**40S ribosomal protein S5 (rps5) in Xenopus tropicalis**

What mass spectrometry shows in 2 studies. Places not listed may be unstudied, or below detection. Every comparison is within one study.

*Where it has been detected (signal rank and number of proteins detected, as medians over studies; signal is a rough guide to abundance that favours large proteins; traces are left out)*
  embryo; rank 170 of 1900 (1 study)
  toe tip; rank 360 of 2300 (1 study)
  toe tip with claw; rank 390 of 2100 (1 study)
  back skin; rank 460 of 2100 (1 study)